preb Prolactin regulatory element-binding, Danio rerio [Q6DHN1]

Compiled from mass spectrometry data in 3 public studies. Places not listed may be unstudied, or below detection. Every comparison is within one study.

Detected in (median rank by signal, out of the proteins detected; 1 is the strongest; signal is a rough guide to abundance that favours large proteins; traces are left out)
liver	rank 1500 of 5200 (1 study)
PAC2 cells	rank 2300 of 6400 (1 study)
embryo	rank 2700 of 3800 (1 study)

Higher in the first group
day 28 (late stationary phase) vs day 4 (early exponential phase) — zebrafish PAC2 embryonic cell line cultured cells — 1.5x (n=3)